# Candida albicans SAM4 (S-adenosylmethionine-homocysteine S-methyltransferase)

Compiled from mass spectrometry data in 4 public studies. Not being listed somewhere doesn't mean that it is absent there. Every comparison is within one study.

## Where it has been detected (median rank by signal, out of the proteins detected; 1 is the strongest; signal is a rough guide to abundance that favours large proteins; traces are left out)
  cultured cells | no. 1200 of 3600 (3 studies, 450 to 1900)
  bone marrow-derived macrophages (Mus musculus with Candida albicans) | no. 3800 of 9300 (1 study)

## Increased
  Spider medium vs YNB minimal medium — Candida albicans SC5314 cells — 3.7-fold (n=4)

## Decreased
  gid4 deletion vs wild type, before copper stress — Candida albicans cells — 1.8-fold (n=3)
  gid4 deletion vs wild type, 15 min copper stress — Candida albicans cells — 1.8-fold (n=3)
  gid4 deletion vs wild type, 60 min copper stress — Candida albicans cells — 1.5-fold (n=2)